## Plasmodium falciparum TRX1 (Thioredoxin 1)

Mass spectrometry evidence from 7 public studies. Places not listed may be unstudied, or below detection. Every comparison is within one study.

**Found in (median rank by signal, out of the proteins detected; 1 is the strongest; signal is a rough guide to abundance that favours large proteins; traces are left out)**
• stage V gametocytes: rank 39 of 2300 (1 study)
• asexual blood stage (Plasmodium falciparum with Homo sapiens): rank 110 of 5900 (1 study)
• ookinetes: rank 61 of 1400 (1 study)
• cultured cells: rank 280 of 3800 (2 studies, 34 to 520)
• gametocytes: rank 1300 of 3300 (2 studies, 450 to 2100)

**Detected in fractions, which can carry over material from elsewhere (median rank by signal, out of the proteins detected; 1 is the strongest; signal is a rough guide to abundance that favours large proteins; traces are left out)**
• gametocytes, 25-35% sucrose fraction: rank 460 of 1600 (1 study)
• gametocytes, 35-45% sucrose fraction: rank 480 of 1700 (1 study)